## Proteome of subcutaneous adipose tissue from chow-fed female C57BL/6N mice (1 to 232 of 3717)

Subcutaneous fat was collected from female C57BL/6N mice that ate standard chow for 16 weeks starting at four weeks of age. The group was the lean reference in a study of the plasticizer DINCH, whose primary metabolite promotes adipogenesis, thought to act mainly through PPARγ. Lysates from several animals were pooled before analysis.

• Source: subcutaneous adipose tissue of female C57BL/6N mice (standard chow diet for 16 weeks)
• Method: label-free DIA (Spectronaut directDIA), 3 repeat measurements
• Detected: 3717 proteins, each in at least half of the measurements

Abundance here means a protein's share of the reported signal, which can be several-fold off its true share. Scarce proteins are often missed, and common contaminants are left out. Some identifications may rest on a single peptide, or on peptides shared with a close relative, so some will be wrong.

Albumin (Alb) [P07724]: 24%; Fatty acid-binding protein, adipocyte (Fabp4) [P04117]: 7.5%; Hemoglobin subunit beta-1 (Hbb-b1) [P02088]: 5.8%; Actin, cytoplasmic 1 (Actb) [P60710]: 4.9%; Hemoglobin subunit alpha (Hba) [P01942]: 4.3%; Beta-actin-like protein 2 (Actbl2) [Q8BFZ3]: 3.3%; Carbonic anhydrase 3 (Ca3) [P16015]: 3.1%; Serotransferrin (Tf) [Q921I1]: 1.8%; Histone H2A type 1-B (H2ac4) [C0HKE1]: 1.2%; Histone H3.3C (H3-5) [P02301]: 0.81%; Transketolase (Tkt) [P40142]: 0.76%; Elongation factor 1-alpha 1 (Eef1a1) [P10126]: 0.55%; Hemopexin (Hpx) [Q91X72]: 0.44%; Decorin (Dcn) [P28654]: 0.43%; Alpha-enolase (Eno1) [P17182]: 0.43%; Lumican (Lum) [P51885]: 0.4%; Vimentin (Vim) [P20152]: 0.37%; Glyceraldehyde-3-phosphate dehydrogenase (Gapdh) [P16858]: 0.36%; Immunoglobulin heavy constant gamma 2B (Ighg2b) [P01867]: 0.33%; Histone H2B type 1-F/J/L (H2bc7) [P10853]: 0.33%; 14-3-3 protein gamma (Ywhag) [P61982]: 0.31%; ATP synthase F(1) complex catalytic subunit beta, mitochondrial (Atp5f1b) [P56480]: 0.29%; Peroxiredoxin-1 (Prdx1) [P35700]: 0.28%; Heterogeneous nuclear ribonucleoproteins A2/B1 (Hnrnpa2b1) [O88569]: 0.26%.
Prelamin-A/C (Lmna) [P48678]: 0.23%; Peptidyl-prolyl cis-trans isomerase A (Ppia) [P17742]: 0.23%; Gelsolin (Gsn) [P13020]: 0.23%; Amine oxidase [copper-containing] 3 (Aoc3) [O70423]: 0.23%; Fibrillin-1 (Fbn1) [Q61554]: 0.22%; Kininogen-1 (Kng1) [O08677]: 0.21%; Malate dehydrogenase, mitochondrial (Mdh2) [P08249]: 0.21%; Carboxylesterase 1D (Ces1d) [Q8VCT4]: 0.2%; Tubulin alpha-1B chain (Tuba1b) [P05213]: 0.19%; Protein S100-A6 (S100a6) [P14069]: 0.18%; Platelet glycoprotein 4 (Cd36) [Q08857]: 0.18%; Heterogeneous nuclear ribonucleoprotein A1 (Hnrnpa1) [P49312]: 0.17%; Pyruvate dehydrogenase E1 component subunit alpha, somatic form, mitochondrial (Pdha1) [P35486]: 0.17%; Heat shock protein HSP 90-beta (Hsp90ab1) [P11499]: 0.17%; Protein disulfide-isomerase A3 (Pdia3) [P27773]: 0.16%; Annexin A5 (Anxa5) [P48036]: 0.16%; Dermatopontin (Dpt) [Q9QZZ6]: 0.16%; Catalase (Cat) [P24270]: 0.16%; Aldehyde dehydrogenase, mitochondrial (Aldh2) [P47738]: 0.16%; EH domain-containing protein 2 (Ehd2) [Q8BH64]: 0.16%; Fatty acid synthase (Fasn) [P19096]: 0.15%; Nidogen-1 (Nid1) [P10493]: 0.15%; 60 kDa heat shock protein, mitochondrial (Hspd1) [P63038]: 0.15%; Caveolin-1 (Cav1) [P49817]: 0.15%.
Alpha-1-antitrypsin 1-4 (Serpina1d) [Q00897]: 0.14%; Histone H1.4 (H1-4) [P43274]: 0.14%; Calreticulin (Calr) [P14211]: 0.14%; Histone H1.3 (H1-3) [P43277]: 0.14%; Fructose-bisphosphate aldolase A (Aldoa) [P05064]: 0.14%; Collagen alpha-4(VI) chain (Col6a4) [A2AX52]: 0.13%; Keratin, type II cytoskeletal 8 (Krt8) [P11679]: 0.13%; ATP synthase F(1) complex subunit alpha, mitochondrial (Atp5f1a) [Q03265]: 0.13%; Acyl-CoA-binding protein (Dbi) [P31786]: 0.13%; Methylmalonate-semialdehyde/malonate-semialdehyde dehydrogenase [acylating], mitochondrial (Aldh6a1) [Q9EQ20]: 0.13%; Cytochrome b-c1 complex subunit 1, mitochondrial (Uqcrc1) [Q9CZ13]: 0.13%; Vitamin D-binding protein (Gc) [P21614]: 0.12%; Immunoglobulin kappa constant (Igkc) [P01837]: 0.12%; Ig gamma-2A chain C region secreted form (P01864): 0.12%; Electron transfer flavoprotein subunit alpha, mitochondrial (Etfa) [Q99LC5]: 0.12%; Myelin protein P0 (Mpz) [P27573]: 0.12%; Caveolae-associated protein 3 (Cavin3) [Q91VJ2]: 0.12%; 14-3-3 protein beta/alpha (Ywhab) [Q9CQV8]: 0.11%; Peripherin (Prph) [P15331]: 0.11%; Caveolae-associated protein 2 (Cavin2) [Q63918]: 0.11%; Pyruvate carboxylase, mitochondrial (Pc) [Q05920]: 0.11%; Pyruvate dehydrogenase E1 component subunit beta, mitochondrial (Pdhb) [Q9D051]: 0.11%; Heat shock cognate 71 kDa protein (Hspa8) [P63017]: 0.11%; Annexin A6 (Anxa6) [P14824]: 0.11%.
Glutamine synthetase (Glul) [P15105]: 0.11%; Immunoglobulin heavy constant mu (Ighm) [P01872]: 0.11%; Serine protease inhibitor A3M (Serpina3m) [Q03734]: 0.1%; Aconitate hydratase, mitochondrial (Aco2) [Q99KI0]: 0.1%; Glycerol-3-phosphate dehydrogenase [NAD(+)], cytoplasmic (Gpd1) [P13707]: 0.1%; Annexin A2 (Anxa2) [P07356]: 0.099%; Isovaleryl-CoA dehydrogenase, mitochondrial (Ivd) [Q9JHI5]: 0.098%; Cofilin-1 (Cfl1) [P18760]: 0.097%; Heat shock-related 70 kDa protein 2 (Hspa2) [P17156]: 0.095%; Collagen alpha-2(I) chain (Col1a2) [Q01149]: 0.094%; Ribonuclease inhibitor (Rnh1) [Q91VI7]: 0.094%; Pyruvate kinase PKM (Pkm) [P52480]: 0.093%; Laminin subunit gamma-1 (Lamc1) [P02468]: 0.093%; Endoplasmic reticulum chaperone BiP (Hspa5) [P20029]: 0.093%; Parkinson disease protein 7 homolog (Park7) [Q99LX0]: 0.092%; Transitional endoplasmic reticulum ATPase (Vcp) [Q01853]: 0.092%; Perilipin-4 (Plin4) [O88492]: 0.091%; NADP-dependent malic enzyme (Me1) [P06801]: 0.091%; Histone H1.5 (H1-5) [P43276]: 0.091%; Adenylate kinase 2, mitochondrial (Ak2) [Q9WTP6]: 0.091%; Ceruloplasmin (Cp) [Q61147]: 0.09%; Antithrombin-III (Serpinc1) [P32261]: 0.089%; Perilipin-1 (Plin1) [Q8CGN5]: 0.089%; Peroxiredoxin-2 (Prdx2) [Q61171]: 0.087%.
Stress-70 protein, mitochondrial (Hspa9) [P38647]: 0.087%; Scavenger receptor cysteine-rich domain-containing protein DMBT1 (Dmbt1) [Q60997]: 0.087%; Adiponectin (Adipoq) [Q60994]: 0.087%; Lactotransferrin (Ltf) [P08071]: 0.086%; Lamin-B1 (Lmnb1) [P14733]: 0.085%; Plastin-2 (Lcp1) [Q61233]: 0.083%; Medium-chain specific acyl-CoA dehydrogenase, mitochondrial (Acadm) [P45952]: 0.082%; Ig heavy chain V-III region J606 (P01801): 0.081%; Coronin-1A (Coro1a) [O89053]: 0.08%; Pregnancy zone protein (Pzp) [Q61838]: 0.079%; Triosephosphate isomerase (Tpi1) [P17751]: 0.079%; Caveolae-associated protein 1 (Cavin1) [O54724]: 0.078%; Actin, aortic smooth muscle (Acta2) [P62737]: 0.077%; Actin, cytoplasmic 2 (Actg1) [P63260]: 0.076%; Carboxylesterase 1F (Ces1f) [Q91WU0]: 0.076%; Methanethiol oxidase (Selenbp1) [P17563]: 0.076%; Mimecan (Ogn) [Q62000]: 0.075%; 1-phosphatidylinositol 4,5-bisphosphate phosphodiesterase eta-1 (Plch1) [Q4KWH5]: 0.075%; Glucose-6-phosphate 1-dehydrogenase X (G6pdx) [Q00612]: 0.074%; Peroxiredoxin-6 (Prdx6) [O08709]: 0.074%; Acetyl-CoA acetyltransferase, mitochondrial (Acat1) [Q8QZT1]: 0.073%; Fatty acid-binding protein 5 (Fabp5) [Q05816]: 0.073%; Histone H4 (H4c1) [P62806]: 0.072%; Complement C3 (C3) [P01027]: 0.072%.
Histone H1.2 (H1-2) [P15864]: 0.072%; Cytosolic non-specific dipeptidase (Cndp2) [Q9D1A2]: 0.071%; Guanine nucleotide-binding protein G(I)/G(S)/G(T) subunit beta-1 (Gnb1) [P62874]: 0.07%; Heat shock 70 kDa protein 1B (Hspa1b) [P17879]: 0.07%; Protein-glutamine gamma-glutamyltransferase 2 (Tgm2) [P21981]: 0.069%; Isocitrate dehydrogenase [NADP] cytoplasmic (Idh1) [O88844]: 0.069%; Laminin subunit beta-1 (Lamb1) [P02469]: 0.067%; Rho GDP-dissociation inhibitor 1 (Arhgdia) [Q99PT1]: 0.066%; 14-3-3 protein zeta/delta (Ywhaz) [P63101]: 0.066%; ATPase inhibitor, mitochondrial (Atp5if1) [O35143]: 0.066%; Hemoglobin subunit beta-2 (Hbb-b2) [P02089]: 0.066%; Dihydropyrimidinase-related protein 3 (Dpysl3) [Q62188]: 0.065%; 5-hydroxytryptamine receptor 2C (Htr2c) [P34968]: 0.065%; Complement factor D (Cfd) [P03953]: 0.064%; Protein S100-A11 (S100a11) [P50543]: 0.063%; Nidogen-2 (Nid2) [O88322]: 0.063%; Long-chain-fatty-acid--CoA ligase 1 (Acsl1) [P41216]: 0.062%; Ferritin light chain 1 (Ftl1) [P29391]: 0.062%; cAMP-dependent protein kinase type II-beta regulatory subunit (Prkar2b) [P31324]: 0.061%; Cathepsin D (Ctsd) [P18242]: 0.06%; Murinoglobulin-1 (Mug1) [P28665]: 0.06%; Apolipoprotein A-I (Apoa1) [Q00623]: 0.06%; Tubulin beta-4B chain (Tubb4b) [P68372]: 0.059%; Guanine deaminase (Gda) [Q9R111]: 0.059%.
Ubiquitin-ribosomal protein eS31 fusion protein (Rps27a) [P62983]: 0.059%; Cathepsin B (Ctsb) [P10605]: 0.058%; Coactosin-like protein (Cotl1) [Q9CQI6]: 0.058%; Serine/threonine-protein phosphatase 2A catalytic subunit beta isoform (Ppp2cb) [P62715]: 0.057%; Serine protease inhibitor A3K (Serpina3k) [P07759]: 0.057%; Complement factor I (Cfi) [Q61129]: 0.057%; Annexin A3 (Anxa3) [O35639]: 0.057%; Spectrin alpha chain, non-erythrocytic 1 (Sptan1) [P16546]: 0.056%; Malate dehydrogenase, cytoplasmic (Mdh1) [P14152]: 0.056%; ATP-binding cassette sub-family F member 1 (Abcf1) [Q6P542]: 0.055%; Endoplasmin (Hsp90b1) [P08113]: 0.055%; Eukaryotic translation initiation factor 4H (Eif4h) [Q9WUK2]: 0.054%; Succinate dehydrogenase [ubiquinone] flavoprotein subunit, mitochondrial (Sdha) [Q8K2B3]: 0.054%; Filamin-A (Flna) [Q8BTM8]: 0.054%; Glutathione peroxidase 1 (Gpx1) [P11352]: 0.054%; Retinal dehydrogenase 2 (Aldh1a2) [Q62148]: 0.053%; Stress-induced-phosphoprotein 1 (Stip1) [Q60864]: 0.053%; Ferritin heavy chain (Fth1) [P09528]: 0.053%; Transgelin-3 (Tagln3) [Q9R1Q8]: 0.052%; Galectin-1 (Lgals1) [P16045]: 0.052%; D-dopachrome decarboxylase (Ddt) [O35215]: 0.052%; Fibrinogen alpha chain (Fga) [E9PV24]: 0.052%; NADH-ubiquinone oxidoreductase 75 kDa subunit, mitochondrial (Ndufs1) [Q91VD9]: 0.051%; 14-3-3 protein epsilon (Ywhae) [P62259]: 0.051%.
Haptoglobin (Hp) [Q61646]: 0.051%; Placenta-specific gene 8 protein (Plac8) [Q9JI48]: 0.051%; Hsc70-interacting protein (St13) [Q99L47]: 0.05%; D-3-phosphoglycerate dehydrogenase (Phgdh) [Q61753]: 0.05%; Glutathione S-transferase P 2 (Gstp2) [P46425]: 0.049%; Poly(rC)-binding protein 2 (Pcbp2) [Q61990]: 0.049%; Glutathione S-transferase P 1 (Gstp1) [P19157]: 0.049%; Tubulin alpha-3 chain (Tuba3a) [P05214]: 0.048%; L-lactate dehydrogenase C chain (Ldhc) [P00342]: 0.048%; ATP-citrate synthase (Acly) [Q91V92]: 0.048%; Small ribosomal subunit protein uS11 (Rps14) [P62264]: 0.048%; Laminin subunit alpha-4 (Lama4) [P97927]: 0.047%; Profilin-1 (Pfn1) [P62962]: 0.047%; Proteasome subunit beta type-6 (Psmb6) [Q60692]: 0.047%; Metal-response element-binding transcription factor 2 (Mtf2) [Q02395]: 0.046%; Aldo-keto reductase family 1 member A1 (Akr1a1) [Q9JII6]: 0.046%; Talin-1 (Tln1) [P26039]: 0.046%; Destrin (Dstn) [Q9R0P5]: 0.046%; Long-chain-fatty-acid--CoA ligase 5 (Acsl5) [Q8JZR0]: 0.046%; Thioredoxin-dependent peroxide reductase, mitochondrial (Prdx3) [P20108]: 0.045%; Dihydrolipoyllysine-residue succinyltransferase component of 2-oxoglutarate dehydrogenase complex, mitochondrial (Dlst) [Q9D2G2]: 0.045%; Isocitrate dehydrogenase [NAD] subunit alpha, mitochondrial (Idh3a) [Q9D6R2]: 0.045%; Elongation factor 2 (Eef2) [P58252]: 0.045%; L-lactate dehydrogenase A chain (Ldha) [P06151]: 0.045%.
Serine/arginine-rich splicing factor 2 (Srsf2) [Q62093]: 0.045%; Fibrinogen beta chain (Fgb) [Q8K0E8]: 0.045%; Poly(rC)-binding protein 1 (Pcbp1) [P60335]: 0.044%; Beta-2-glycoprotein 1 (Apoh) [Q01339]: 0.044%; Myelin basic protein (Mbp) [P04370]: 0.044%; Transgelin-2 (Tagln2) [Q9WVA4]: 0.044%; Mitogen-activated protein kinase kinase kinase kinase 4 (Map4k4) [P97820]: 0.044%; Collagen alpha-1(I) chain (Col1a1) [P11087]: 0.044%; Complement factor H (Cfh) [P06909]: 0.043%; Mast cell protease 4 (Mcpt4) [P21812]: 0.043%; Ester hydrolase C11orf54 homolog (Q91V76): 0.043%; Plexin-A4 (Plxna4) [Q80UG2]: 0.043%; Neurofilament heavy polypeptide (Nefh) [P19246]: 0.042%; Flavin reductase (NADPH) (Blvrb) [Q923D2]: 0.042%; Alpha-actinin-1 (Actn1) [Q7TPR4]: 0.042%; Basement membrane-specific heparan sulfate proteoglycan core protein (Hspg2) [Q05793]: 0.042%; Short-chain specific acyl-CoA dehydrogenase, mitochondrial (Acads) [Q07417]: 0.042%; Fibronectin (Fn1) [P11276]: 0.042%; Phosphoglycerate kinase 1 (Pgk1) [P09411]: 0.042%; Rho GDP-dissociation inhibitor 2 (Arhgdib) [Q61599]: 0.041%; Histone H2A type 2-B (H2ac21) [Q64522]: 0.041%; Sulfhydryl oxidase 1 (Qsox1) [Q8BND5]: 0.041%; Heterogeneous nuclear ribonucleoprotein A3 (Hnrnpa3) [Q8BG05]: 0.041%; Aldo-keto reductase family 1 member B1 (Akr1b1) [P45376]: 0.04%.
Glutamine amidotransferase-like class 1 domain-containing protein 3, mitochondrial (Gatd3) [Q9D172]: 0.04%; Clathrin heavy chain 1 (Cltc) [Q68FD5]: 0.04%; 3-ketoacyl-CoA thiolase, mitochondrial (Acaa2) [Q8BWT1]: 0.039%; Alpha-N-acetylgalactosaminide alpha-2,6-sialyltransferase 1 (St6galnac1) [Q9QZ39]: 0.039%; Heterogeneous nuclear ribonucleoprotein K (Hnrnpk) [P61979]: 0.039%; Aldehyde oxidase 3 (Aox3) [G3X982]: 0.039%; Small ribosomal subunit protein eS21 (Rps21) [Q9CQR2]: 0.039%; Laminin subunit alpha-2 (Lama2) [Q60675]: 0.039%; Trifunctional enzyme subunit alpha, mitochondrial (Hadha) [Q8BMS1]: 0.039%; Sterol carrier protein 2 (Scp2) [P32020]: 0.038%; Ig gamma-3 chain C region (P03987): 0.038%; Protein disulfide-isomerase (P4hb) [P09103]: 0.038%; Ig heavy chain V region AC38 205.12 (P06330): 0.038%; Far upstream element-binding protein 1 (Fubp1) [Q91WJ8]: 0.038%; Neurofilament medium polypeptide (Nefm) [P08553]: 0.038%; 3-hydroxyisobutyrate dehydrogenase, mitochondrial (Hibadh) [Q99L13]: 0.038%.

Blood proteins (albumin, hemoglobin, transferrin, hemopexin, kininogen, IgG2b) are abundant because adipose tissue is well perfused, while Fabp4, carbonic anhydrase 3, Cd36, Aoc3 and fatty acid synthase mark the adipocytes. Decorin, lumican, fibrillin-1 and nidogen-1 reflect the extracellular matrix of the depot.